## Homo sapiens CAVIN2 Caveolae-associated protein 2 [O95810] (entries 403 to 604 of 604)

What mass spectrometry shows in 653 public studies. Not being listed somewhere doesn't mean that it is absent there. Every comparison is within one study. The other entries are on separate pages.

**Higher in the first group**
- dexamethasone (1 µM, 48 h) vs untreated, in human A549 lung adenocarcinoma cells: 4.3-fold (n=4)
- osteogenic induction for 14 days vs growth medium (day 0), mock control cells, in human ASC/TERT1 adipose-derived mesenchymal stem cells carrying an empty vector: 11-fold (n=3)
- osteogenic induction for 14 days vs growth medium (day 0), control shRNA cells, in human ASC/TERT1 adipose-derived mesenchymal stem cells carrying a control shRNA vector: 16-fold (n=3)
- activated platelet-rich plasma vs platelet-poor plasma, in blood plasma fractions of elderly patients after depletion of abundant proteins: 63-fold (n=32)
- 1 month after liposomal amphotericin B treatment vs active disease before treatment, in plasma-derived extracellular vesicles from patients with visceral leishmaniasis: 2.3-fold (n=3, technical repeats)
- 3 months after liposomal amphotericin B treatment vs active disease before treatment, in plasma-derived extracellular vesicles from patients with visceral leishmaniasis: 3.7-fold (n=3, technical repeats)
- 100 µM paraquat (24 h) vs untreated, in primary human brain microvascular endothelial cells expanded in culture: 1.8-fold (n=3)
- subarachnoid hemorrhage vs control, in cerebrospinal fluid from human patients: 5.9-fold (n=4)
- Torin vs DMSO, in cultured human cells (FamC set): 1.8-fold (n=4)
- Torin vs DMSO, in cultured human cells (FamB set): 1.4-fold (n=4)
- doxycycline-induced anti-PRSS35 shRNA vs anti-PRSS35 shRNA without doxycycline (DMSO), in extracellular matrix purified from cultured human dermal fibroblasts with inducible shRNA, treated with sorbitol: 2.1-fold (n=3)
- rosiglitazone vs solvent control, in adipocytes differentiated in culture from stromal vascular fraction cells of human subcutaneous adipose tissue: 3.1-fold (n=7)
- Barrett's esophagus vs normal esophagus, in esophageal biopsies from humans: 3.2-fold (n=5)
- Sendai virus (8 h) vs uninfected, in human fibroblast cells: 1.4-fold (n=2)
- ionizing radiation-induced senescence vs proliferating cells, in human hTERT RPE-1 retinal pigment epithelial cells: 12-fold (n=4)
- 10 µM DUBTAC A1 (48 h) vs DMSO, in human Huh7 cells: 3.2-fold (n=3)
- DMAG-17 (3 days) vs untreated, in proliferative early-passage human IMR90 lung fibroblasts: 1.9-fold (n=3)
- serum starvation (0.01% FBS, 1 day) vs complete medium, in proliferative early-passage human IMR90 lung fibroblasts: 2-fold (n=3)
- hydrogen peroxide (2 h, lysed 24 h later) vs untreated, in proliferative early-passage human IMR90 lung fibroblasts: 2.1-fold (n=3)
- aneurysm tissue without thrombus vs control aorta, in infrarenal abdominal aorta tissue from human adults: 2.1-fold (n=5)
- iPSC-derived endothelial cells (day 21) vs undifferentiated iPSCs, in human iPSC-derived endothelial cells vs human induced pluripotent stem cells: quantified only in iEC (n=3)
- HFrEF without right ventricular dysfunction vs non-failing donor hearts, in left ventricular myocardium of human hearts: 2.2-fold (n=10)
- NEDD4 siRNA knockdown vs control siRNA, in human MDA-MB-231 breast cancer cells: 1.6-fold (n=3)
- palbociclib (7 days) vs DMSO, in serum-containing medium, in human MDA-MB-231 breast cancer cells: 3.1-fold (n=2)
- palbociclib (7 days) vs DMSO, serum-free medium for the last 24 h, in human MDA-MB-231 breast cancer cells: 2.7-fold (n=3)
- palbociclib (7 days) vs DMSO, in serum-free culture medium of human MDA-MB-231 breast cancer cells: 2.3-fold (n=3)
- Melbourne Medium vs conventional DMEM, both in 2D culture, in human MDA-MB-231 breast cancer cells: 2.4-fold (n=4)
- MEK inhibitor (72 h) vs DMSO, in human high-grade serous ovarian cancer cells: 2.1-fold (n=3)
- RMC-7977 (168 h) vs DMSO, in human PANC-1 pancreatic cancer cells: quantified only in RASi 168 h (n=3)
- 500 nM brequinar (7 days) vs DMSO, in human PaTu-8902 pancreatic cancer cells: 1.3-fold (n=3)
- 12 h after enzymatic dissociation vs undissociated monolayer, in human induced pluripotent stem cell-derived retinal pigment epithelium monolayers: 1.6-fold (n=3)
- 48 h after enzymatic dissociation vs undissociated monolayer, in human induced pluripotent stem cell-derived retinal pigment epithelium monolayers: 1.8-fold (n=3)
- palbociclib 6 days vs 2 days, in human RPE1 cells arrested in G1 with palbociclib: 3.7-fold (n=3)
- palbociclib alone (enlarged) vs palbociclib plus Torin1 for 6 days, in human RPE1 cells arrested in G1 with palbociclib: 2.4-fold (n=3)
- enlarged cells vs contact-inhibited cells, both in palbociclib for 6 days, in human RPE1 cells arrested in G1 with palbociclib: 2.6-fold (n=3)
- differentiation for 10 days vs undifferentiated, wild type, in human SH-SY5Y neuroblastoma cells: 2.2-fold (n=3)
- oxaliplatin vs untreated, both with OGT knockdown, in human SW620 colorectal cancer cells: 2.4-fold (n=3)
- SW620 vs SW480 cells, in human SW620 colorectal adenocarcinoma cells vs human SW480 colorectal adenocarcinoma cells: 2.8-fold (n=3)
- Nutlin-3a (24 h) vs DMSO, in parental cells, in human U2OS osteosarcoma cells: 2.1-fold (n=10)
- Nutlin-3a (24 h) vs DMSO, in RFX7 knock-out cells, in human U2OS osteosarcoma cells: 2.4-fold (n=10)
- reconditioning with whole blood vs decellularized, in tissue-engineered human veins: 2.4-fold (n=15)

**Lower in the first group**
- 22Rv1 prostate cancer cells vs benign RWPE-1 cells, both in MEM, in human 22Rv1 prostate cancer cells vs human RWPE-1 benign prostate epithelial cells: quantified only in RWPE-1 MEM (n=3)
- dBET6-resistant vs parental, in human A1847 ovarian cancer cells: 16-fold (n=4)
- thalidomide-degrader-resistant vs parental, in human A1847 ovarian cancer cells: 2.3-fold (n=4)
- adrenocortical tumour vs normal adrenal tissue, in adrenal gland tissue from children: 3-fold (n=32)
- 7 days storage vs immediate processing, citrate tube, in large extracellular vesicles isolated from blood plasma of healthy adults: 3.7-fold (n=3)
- triple-negative breast tumor vs matched adjacent non-tumor tissue, in surgically resected breast tissue from patients with triple-negative breast cancer: 11-fold (n=9)
- BT-549 triple-negative breast cancer cells vs non-tumorigenic MCF-10A cells, in human BT-549 breast cancer cells vs human MCF-10A breast epithelial cells: 50-fold (n=9)
- development group (neonates and infants) vs children and adults, in brain microvessels isolated from post-mortem human cortex: 2.4-fold (n=10)
- colon tumour vs non-tumour mucosa, in extracellular vesicles isolated from the interstitium of human colon tissue: 4.5-fold (n=10)
- primary colorectal cancer tumour vs normal colon tissue, in formalin-fixed paraffin-embedded tissue from colorectal cancer patients: 2.7-fold (n=16)
- primary colorectal carcinoma vs normal adjacent mucosa, in colon tissue of patients with metastatic colorectal cancer: 8.2-fold (n=4)
- colorectal cancer tumor vs adjacent normal tissue, in colon tissue from colorectal cancer patients: 2.7-fold (n=45)
- colorectal adenocarcinoma vs matched benign colonic mucosa, in colorectal adenocarcinoma tissue of colorectal cancer patients vs colonic mucosa of colorectal cancer patients: 3.4-fold (n=15)
- Torin plus CK2 inhibitor vs Torin alone, in cultured human cells (FamC set): 1.8-fold (n=4)
- Torin plus ATR inhibitor vs Torin alone, in cultured human cells (FamC set): 2-fold (n=4)
- Torin plus CK2 inhibitor vs Torin alone, in cultured human cells (FamB set): 1.5-fold (n=4)
- polychromatophilic stage vs late basophilic stage, in FACS-sorted erythroid cells from in vitro differentiation of human CD34+ hematopoietic stem and progenitor cells: 2-fold (n=4)
- PNPLA3-I148M vs wild-type PNPLA3, in human Hep3B hepatoma cells with endogenous PNPLA3 (HiBiT-tagged): 1.6-fold (n=8)
- PNPLA3-I148M vs wild-type PNPLA3, both treated with oleic acid for 16 h, in human Hep3B hepatoma cells with endogenous PNPLA3 (HiBiT-tagged): 1.5-fold (n=8)
- iPSC 201B7 vs parental dermal fibroblasts, in human induced pluripotent stem cells 201B7 vs human dermal fibroblasts HDF1388 in culture: quantified only in Fibroblasts (n=3)
- erdafitinib-resistant vs parental, in human JMSU1 bladder cancer cells: 14-fold (n=3)
- PMA vs untreated, in SNORD127-inactivated cells, in human K562 cells with SNORD127 gene inactivated: 1.5-fold (n=3)
- PMA vs untreated, in SNORD91A-inactivated cells, in human K562 cells with SNORD91A gene inactivated: 1.5-fold (n=4)
- TGF-β1 (48 h) vs untreated, in culture medium of human kidney PDGFRβ+ mesenchymal cells: 1.3-fold (n=3)
- TGF-β1 (96 h) vs untreated, in culture medium of human kidney PDGFRβ+ mesenchymal cells: 1.5-fold (n=3)
- differentiation day 2 (48 h) vs proliferating myoblasts (day -1), in immortalized human KM155C25 skeletal muscle satellite cells: 1.4-fold (n=3)
- differentiation day 3 (72 h) vs proliferating myoblasts (day -1), in immortalized human KM155C25 skeletal muscle satellite cells: 1.8-fold (n=3)
- differentiation day 4 (96 h) vs proliferating myoblasts (day -1), in immortalized human KM155C25 skeletal muscle satellite cells: 2.1-fold (n=3)
- hepatocellular carcinoma tumor vs adjacent non-tumor tissue, in liver tissue from patients with hepatocellular carcinoma: 3.1-fold (n=124)
- hepatocellular carcinoma tumor vs matched adjacent non-tumor tissue, in liver tissue of hepatocellular carcinoma patients: 2.8-fold (n=8)
- liver metastasis vs normal adjacent colon mucosa, in liver tissue of patients with metastatic colorectal cancer vs colon tissue of patients with metastatic colorectal cancer: 24-fold (n=4)
- lymphocyte-rich hepatocellular carcinoma vs adjacent normal tissue, in formalin-fixed paraffin-embedded liver tissue from patients with hepatocellular carcinoma: 2.3-fold (n=13)
- MALAT1 knockdown vs negative control, in human LM3 hepatocellular carcinoma cells: quantified only in control (n=3)
- LNCaP prostate cancer cells vs benign RWPE-1 cells, both in MEM, in human LNCaP prostate cancer cells vs human RWPE-1 benign prostate epithelial cells: quantified only in RWPE-1 MEM (n=3)
- idiopathic pulmonary fibrosis vs control, in lung tissue biopsies from adult patients: 2.2-fold (n=11)
- lung adenocarcinoma vs matched adjacent normal lung, in surgically resected lung tissue from lung adenocarcinoma patients: 7.7-fold (n=22)
- lung tumor vs normal tumor-adjacent tissue, in lung tissue of non-small cell lung cancer patients: 11-fold (n=25)
- large cell carcinoma vs adenocarcinoma, in early-stage non-small cell lung cancer tumours: 1.5-fold (n=22)
- TGF-β1 vs untreated, in human LX-2 hepatic stellate cell line lysates: 2.1-fold (n=6)
- TGF-β1 (10 days) vs untreated, in human MCF10A cells: 4-fold (n=2)
- TR-57 (150 nM, 48 h) vs DMSO vehicle, in human MDA-MB-231 triple-negative breast cancer cells: 1.5-fold (n=11)
- IGF1 supplementation vs none, day 3 of differentiation, in primary human myotubes differentiated in culture from skeletal muscle myoblasts in serum-free medium: 1.6-fold (n=4)
- IGF1 supplementation vs none, day 5 of differentiation, in primary human myotubes differentiated in culture from skeletal muscle myoblasts in serum-free medium: 1.5-fold (n=4)
- IGF1 supplementation vs none, day 7 of differentiation, in primary human myotubes differentiated in culture from skeletal muscle myoblasts in serum-free medium: 1.6-fold (n=4)
- IGF1 supplementation vs none, day 8 of differentiation, in primary human myotubes differentiated in culture from skeletal muscle myoblasts in serum-free medium: 1.9-fold (n=4); this study has 3 more such comparisons
- IFN-γ (48 h) vs no IFN-γ, both with negative control siRNA, in human NCI-H1944 lung adenocarcinoma cells: 1.4-fold (n=3)
- IFN-γ (48 h) vs no IFN-γ, both with PTP4A1 siRNA, in human NCI-H1944 lung adenocarcinoma cells: 1.4-fold (n=3)
- TGF-beta (24 h) vs unstimulated, in human NCI-H1975 lung carcinoma cells: 1.9-fold (n=3)
- ATG9A knockout vs sgGAL4 control, in cell surface proteins of human OVCAR-8 ovarian cancer cells: 1.9-fold (n=3)
- PC3 prostate cancer cells vs benign RWPE-1 cells, both in MEM, in human PC3 prostate cancer cells vs human RWPE-1 benign prostate epithelial cells: quantified only in RWPE-1 MEM (n=3)
- 10 µM TBBPA vs DMSO (8 days), in in vitro differentiated human SGBS adipocytes: 1.5-fold (n=4)
- 10 µM TCBPA vs DMSO (8 days), in in vitro differentiated human SGBS adipocytes: 1.6-fold (n=4)
- 7 days after wounding vs 1 day after wounding, in full-thickness skin biopsies from leg wounds of healthy older adults: 1.6-fold (n=14)
- CDS2 knockout vs control sgRNA, in human SK-MEL-2 melanoma cells: 4.1-fold (n=4)
- CPSF6 knockdown vs non-silencing control, both at 37 °C, in human U-2 OS osteosarcoma cells: 2.9-fold (n=4)
- CPSF6 knockdown vs non-silencing control, both at 32 °C, in human U-2 OS osteosarcoma cells: 1.8-fold (n=4)
- CPSF6 knockdown vs non-silencing control, both at 39 °C, in human U-2 OS osteosarcoma cells: quantified only in control 39 °C (n=4)
- TBXT-inhibiting DARPin D4 vs control DARPin E3_5, both with non-targeting sgRNA, in human UM-Chor1 chordoma cells expressing Cas9: 2.3-fold (n=3)
- TBXT-inhibiting DARPin D4 vs control DARPin E3_5, both with IGFBP3 knockout, in human UM-Chor1 chordoma cells expressing Cas9: 1.9-fold (n=3)
- fibroid vs myometrium, in uterine fibroid tissue from women undergoing surgery vs uterine myometrium tissue from women undergoing surgery for uterine fibroids: 1.5-fold (n=39)
- 100 mM ethanol for 48 h vs untreated, in human VL-17A cells (HepG2 derivative overexpressing alcohol dehydrogenase and CYP2E1): 2.4-fold (n=5)

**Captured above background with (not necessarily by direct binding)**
- HA-SARS-CoV-2 N pull-down vs control pull-down, in anti-HA pull-downs from human A549 cells expressing HA-tagged viral proteins: 27-fold (n=4)
- HA-SARS-CoV ORF9b pull-down vs control pull-down, in anti-HA pull-downs from human A549 cells expressing HA-tagged viral proteins: 2.3-fold (n=4)
- NCAP-GFP-His pull-down vs GFP-His alone, both after 100 µM arsenite for 1 h, in anti-His pull-downs from human A549 lung carcinoma cells transfected with GFP-His-tagged constructs: 4-fold (n=3)
- BirA-KINDLIN3 vs wild type, both without added biotin, in streptavidin pull-downs from human NB4 promyelocytic leukemia cells differentiated with ATRA for 7 days: 3-fold (n=3)
- Flag-VHL pull-down vs control pull-down, in anti-FLAG pull-downs from human RCC4 cells: 3.4-fold (n=3)

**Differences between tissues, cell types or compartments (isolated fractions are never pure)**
- embryonal carcinoma cells vs foreskin fibroblasts, in Homo sapiens: quantified only in Fibroblasts (n=3)
- late vs early endosomes, infected without amphotericin B, in Homo sapiens A549 cells: 2.5-fold lower (n=3)
- primary adipocytes vs stromal vascular fraction, in Homo sapiens: 3.3-fold higher (n=7)
- anion exchange early peak vs protein extract, in guanidine-HCl extracts of thoracic aortic aneurysm tissue from patients: 4-fold higher (n=3)
- anion exchange late peak vs early peak, in guanidine-HCl extracts of thoracic aortic aneurysm tissue from patients: 2.1-fold lower (n=3)
- CAF secretome vs colorectal cancer cell secretome, in Homo sapiens culture medium: 1.6-fold higher (n=9)
- isolated cerebral vessels vs bulk cortical tissue, in cortical brain tissue of healthy adult humans: 21-fold higher (n=4)
- embryonic stem cells vs foreskin fibroblasts, in Homo sapiens: quantified only in Fibroblasts (n=3)
- epithelium overlying fibroblastic foci vs IPF alveoli, in laser-capture microdissected formalin-fixed lung tissue from humans: 15-fold lower (n=11)
- fibroblastic focus vs adjacent alveoli, in Homo sapiens: 9.3-fold lower (n=6)
- fibroblastic foci vs IPF alveoli, in laser-capture microdissected formalin-fixed lung tissue from humans: 3.3-fold lower (n=12)
- foreskin fibroblasts vs H9 embryonic stem cells, in Homo sapiens: 6.2-fold higher (n=3)
- foreskin fibroblasts vs HS980 embryonic stem cells, in Homo sapiens: 4.4-fold higher (n=3)
- nuclear vs cytoplasmic fraction, mock-infected, in Homo sapiens foreskin fibroblasts: 11-fold higher (n=3)
- plasma membrane vs crude membrane in hCMEC/D3 cells, in Homo sapiens hCMEC/D3 cells: 1.6-fold higher (n=3)
- immortalized HCMEC/D3 cells vs primary HBMVEC, in Homo sapiens: 4.7-fold lower (n=3)
- hepatic stellate cells vs hepatocytes, in Homo sapiens: 55-fold higher (n=3)
- HLE cells vs PH5CH hepatocytes, in Homo sapiens: 1.7-fold lower (n=3)
- HUVECs vs iPSCs, in Homo sapiens: quantified only in HUVEC (n=3)
- KURAMOCHI vs OVSAHO cells, in Homo sapiens: 6.3-fold higher (n=6)
- KURAMOCHI vs CAOV3 cells, in Homo sapiens: quantified only in KURAMOCHI (n=6)
- liver sinusoidal endothelial cells vs hepatocytes, in Homo sapiens: 140-fold higher (n=3)
- blood vessels vs alveoli, in laser-microdissected formalin-fixed paraffin-embedded lung sections from people with idiopathic pulmonary fibrosis: 4.1-fold lower (n=3)
- subacromial bursa vs supraspinatus tendon, in Homo sapiens: 4.5-fold higher (n=7)
- fibroblast-like synoviocytes vs mesenchymal stromal cells, in Homo sapiens: 36-fold higher (n=5)
- whole adipose tissue vs stromal vascular fraction, in Homo sapiens: 2.1-fold higher (n=7)

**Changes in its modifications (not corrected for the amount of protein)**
- K10 ubiquitylation (GlyGly on lysine) (O95810): atrial fibrillation vs sinus rhythm, in left atrial appendage tissue of patients undergoing cardiac valve surgery: 1.5-fold lower (n=3)
- K10 ubiquitination (GlyGly-lysine) (O95810): TRAF7 knockdown vs GFP shRNA control, in human meningeal cells derived from primary cells, cultured in vitro: 2.9-fold higher (n=3)
- K173 ubiquitylation (GlyGly on lysine) (O95810): atrial fibrillation vs sinus rhythm, in left atrial appendage tissue of patients undergoing cardiac valve surgery: 1.7-fold lower (n=3)
- K257 ubiquitylation (GlyGly on lysine) (O95810): atrial fibrillation vs sinus rhythm, in left atrial appendage tissue of patients undergoing cardiac valve surgery: 1.6-fold lower (n=3)
- K261 ubiquitylation (GlyGly on lysine) (O95810): atrial fibrillation vs sinus rhythm, in left atrial appendage tissue of patients undergoing cardiac valve surgery: 2-fold lower (n=3)
- K91 ubiquitylation (GlyGly on lysine) (O95810): atrial fibrillation vs sinus rhythm, in left atrial appendage tissue of patients undergoing cardiac valve surgery: 1.8-fold higher (n=3)
- S16 phosphorylation (O95810): erdafitinib-resistant vs parental, in human JMSU1 bladder cancer cells: 18-fold lower (n=3)
- S192 phosphorylation (O95810): 2 µM rosiglitazone vs solvent control, in differentiated human SGBS adipocytes at day 12: 6.2-fold higher (n=4)
- S192 phosphorylation (O95810): differentiated adipocytes (solvent) vs preadipocytes, in differentiated human SGBS adipocytes at day 12 vs human SGBS preadipocytes: 6.9-fold higher (n=4)
- S203 phosphorylation (O95810): hydrocortisone (2.75 µM, 48 h) vs vehicle, in human H1944 lung adenocarcinoma cells grown after hormone deprivation: 3.6-fold higher (n=3)
- S203 phosphorylation (O95810): cisplatin for 24 h vs untreated, V5 control cells, in human OVCAR5 ovarian cancer cells: 2.9-fold higher (n=4)
- S203 phosphorylation (O95810): cisplatin for 24 h vs untreated, V5-CT45 cells, in human OVCAR5 ovarian cancer cells: 5.6-fold higher (n=4)
- S203 phosphorylation (O95810): 2 µM rosiglitazone vs solvent control, in differentiated human SGBS adipocytes at day 12: 15-fold higher (n=4)
- S203 phosphorylation (O95810): differentiated adipocytes (solvent) vs preadipocytes, in differentiated human SGBS adipocytes at day 12 vs human SGBS preadipocytes: 8.8-fold higher (n=4)
- S204 phosphorylation (O95810): hydrocortisone (2.75 µM, 48 h) vs vehicle, in human H1944 lung adenocarcinoma cells grown after hormone deprivation: 3.6-fold higher (n=3)
- S204 phosphorylation (O95810): MRTX1257 (24 h) vs DMSO, in human MIA PaCa-2 pancreatic cancer cells: 1.6-fold higher (n=4)
- S204 phosphorylation (O95810): cisplatin for 24 h vs untreated, V5 control cells, in human OVCAR5 ovarian cancer cells: 2.9-fold higher (n=4)
- S204 phosphorylation (O95810): cisplatin for 24 h vs untreated, V5-CT45 cells, in human OVCAR5 ovarian cancer cells: 5.6-fold higher (n=4)
- S204 phosphorylation (O95810): 2 µM rosiglitazone vs solvent control, in differentiated human SGBS adipocytes at day 12: 14-fold higher (n=4)
- S204 phosphorylation (O95810): differentiated adipocytes (solvent) vs preadipocytes, in differentiated human SGBS adipocytes at day 12 vs human SGBS preadipocytes: 8.8-fold higher (n=4)
- S218 phosphorylation (O95810): SARS-CoV-2 infection (24 h) vs mock, in human A549-ACE2 cells: 2-fold higher (n=3)
- S218 phosphorylation (O95810): CRP-XL (10 µg/ml, 5 min) vs resting, in washed blood platelets from healthy adult volunteers: 1.4-fold lower (n=5)
- S218 phosphorylation (O95810): 2 µM rosiglitazone vs solvent control, in differentiated human SGBS adipocytes at day 12: 8.2-fold higher (n=4)
- S218 phosphorylation (O95810): differentiated adipocytes (solvent) vs preadipocytes, in differentiated human SGBS adipocytes at day 12 vs human SGBS preadipocytes: 8-fold higher (n=4)
- S24 phosphorylation (O95810): 2 µM rosiglitazone vs solvent control, in differentiated human SGBS adipocytes at day 12: 14-fold higher (n=4)
- S24 phosphorylation (O95810): differentiated adipocytes (solvent) vs preadipocytes, in differentiated human SGBS adipocytes at day 12 vs human SGBS preadipocytes: quantified only in solvent (n=4)
- S25 phosphorylation (O95810): 2 µM rosiglitazone vs solvent control, in differentiated human SGBS adipocytes at day 12: 11-fold higher (n=4)
- S25 phosphorylation (O95810): differentiated adipocytes (solvent) vs preadipocytes, in differentiated human SGBS adipocytes at day 12 vs human SGBS preadipocytes: quantified only in solvent (n=4)
- S25 phosphorylation (O95810): SCF (8 min) vs untreated, in human skin-derived mast cells cultured from skin: 7.7-fold higher (n=3)
- S25 phosphorylation (O95810): SCF (30 min) vs untreated, in human skin-derived mast cells cultured from skin: 13-fold higher (n=3)
- S25 phosphorylation (O95810): SCF (8 min) vs untreated, in human skin-derived mast cells cultured from foreskin tissue: 7.7-fold higher (n=3)
- S25 phosphorylation (O95810): SCF (30 min) vs untreated, in human skin-derived mast cells cultured from foreskin tissue: 13-fold higher (n=3)
- S27 phosphorylation (O95810): DYRK1A(WT)-SFB overexpression vs parental, in human RPE-1 retinal pigment epithelial cells: 2.7-fold higher (n=4)
- S27 phosphorylation (O95810): kinase-dead DYRK1A(K188R)-SFB vs wild-type DYRK1A-SFB overexpression, in human RPE-1 retinal pigment epithelial cells: 1.8-fold lower (n=4)
- S27 phosphorylation (O95810): 2 µM rosiglitazone vs solvent control, in differentiated human SGBS adipocytes at day 12: quantified only in rosiglitazone (n=4)
- S287 phosphorylation (O95810): CRP-XL (10 µg/ml, 5 min) vs resting, in washed blood platelets from healthy adult volunteers: 2.2-fold lower (n=5)
- S287 phosphorylation (O95810): vvDD-IL2 vaccinia virus infection vs mock, in human PANC-1 pancreatic carcinoma cells: 1.5-fold lower (n=4)
- S287 phosphorylation (O95810): copanlisib (24 h) vs vehicle control (24 h), in human pancreatic ductal adenocarcinoma cells: 2.1-fold lower (n=3)
- S287 phosphorylation (O95810): copanlisib plus subasumstat (24 h) vs vehicle control (24 h), in human pancreatic ductal adenocarcinoma cells: 1.7-fold lower (n=3)
- S287 and/or S288 phosphorylation (O95810): 2 µM rosiglitazone vs solvent control, in differentiated human SGBS adipocytes at day 12: 46-fold higher (n=4)
- S288 phosphorylation (O95810): 10% serum (10 min) vs untreated, in human cardiac myocytes (HCM) in culture: 1.6-fold lower (n=4)
- S288 phosphorylation (O95810): hydrocortisone (2.75 µM, 48 h) vs vehicle, in human H1944 lung adenocarcinoma cells grown after hormone deprivation: 9.6-fold higher (n=3)
- S288 phosphorylation (O95810): 10 µM L41 (72 h) vs untreated, in human U251 glioblastoma cells: 2-fold lower (n=4)
- S293 phosphorylation (O95810): hydrocortisone (2.75 µM, 48 h) vs vehicle, in human H1944 lung adenocarcinoma cells grown after hormone deprivation: 9-fold higher (n=3)
- S293 phosphorylation (O95810): monkeypox virus infection (12 h) vs mock, in human foreskin fibroblast HFF-1 cells: 3.2-fold lower (n=5)
- S293 phosphorylation (O95810): calcium ionophore-derived EVs (30 min) vs PBS, in human HMEC-1 microvascular endothelial cells: 2.3-fold lower (n=3)
- S293 phosphorylation (O95810): 500 nM HSND80 (24 h) vs DMSO, in human MDA-MB-231 breast cancer cells: 4.4-fold lower (n=4)
- S293 phosphorylation (O95810): MRTX1257 (24 h) vs DMSO, in human MIA PaCa-2 pancreatic cancer cells: 1.4-fold lower (n=4)
- S293 phosphorylation (O95810): copanlisib plus subasumstat (24 h) vs vehicle control (24 h), in human pancreatic ductal adenocarcinoma cells: 1.6-fold lower (n=3)
- S293 phosphorylation (O95810): 2 µM rosiglitazone vs solvent control, in differentiated human SGBS adipocytes at day 12: 19-fold higher (n=4)
- S320 and/or S321 phosphorylation (O95810): 2 µM rosiglitazone vs solvent control, in differentiated human SGBS adipocytes at day 12: quantified only in rosiglitazone (n=4)
- S332 phosphorylation (O95810): 2 µM rosiglitazone vs solvent control, in differentiated human SGBS adipocytes at day 12: quantified only in rosiglitazone (n=4)
- S338 and/or S341 phosphorylation (O95810): 2 µM rosiglitazone vs solvent control, in differentiated human SGBS adipocytes at day 12: 55-fold higher (n=4)
- S344 phosphorylation (O95810): 2 µM rosiglitazone vs solvent control, in differentiated human SGBS adipocytes at day 12: quantified only in rosiglitazone (n=4)
- S35 phosphorylation (O95810): cisplatin for 24 h vs untreated, V5 control cells, in human OVCAR5 ovarian cancer cells: 2.4-fold higher (n=4)
- S35 phosphorylation (O95810): cisplatin for 24 h vs untreated, V5-CT45 cells, in human OVCAR5 ovarian cancer cells: 4.1-fold higher (n=4)
- S364 phosphorylation (O95810): 2 µM rosiglitazone vs solvent control, in differentiated human SGBS adipocytes at day 12: 15-fold higher (n=4)
- S366 phosphorylation (O95810): 2 µM rosiglitazone vs solvent control, in differentiated human SGBS adipocytes at day 12: 17-fold higher (n=4)
- S370 phosphorylation (O95810): cisplatin for 24 h vs untreated, V5-CT45 cells, in human OVCAR5 ovarian cancer cells: quantified only in CT45 cisplatin 24h (n=4)
- S370 phosphorylation (O95810): 2 µM rosiglitazone vs solvent control, in differentiated human SGBS adipocytes at day 12: 31-fold higher (n=4)
- S398 phosphorylation (O95810): CRP-XL (10 µg/ml, 5 min) vs resting, in washed blood platelets from healthy adult volunteers: 1.6-fold higher (n=5)
- S89 phosphorylation (O95810): CRP-XL (10 µg/ml, 5 min) vs resting, in washed blood platelets from healthy adult volunteers: 1.5-fold higher (n=5)
- T196 phosphorylation (O95810): differentiated adipocytes (solvent) vs preadipocytes, in differentiated human SGBS adipocytes at day 12 vs human SGBS preadipocytes: 6.9-fold higher (n=4)
- T199 phosphorylation (O95810): 2 µM rosiglitazone vs solvent control, in differentiated human SGBS adipocytes at day 12: 12-fold higher (n=4)
- T199 phosphorylation (O95810): differentiated adipocytes (solvent) vs preadipocytes, in differentiated human SGBS adipocytes at day 12 vs human SGBS preadipocytes: 6.9-fold higher (n=4)
- T33 phosphorylation (O95810): CRP-XL (10 µg/ml, 5 min) vs resting, in washed blood platelets from healthy adult volunteers: 1.4-fold lower (n=5)
- T33 phosphorylation (O95810): 10% serum (10 min) vs untreated, in human cardiac myocytes (HCM) in culture: 2.2-fold higher (n=4)
- T360 and/or S361 phosphorylation (O95810): 2 µM rosiglitazone vs solvent control, in differentiated human SGBS adipocytes at day 12: 16-fold higher (n=4)
- Y399 phosphotyrosine (O95810): CRP-XL (10 µg/ml, 5 min) vs resting, in washed blood platelets from healthy adult volunteers: 1.6-fold higher (n=5)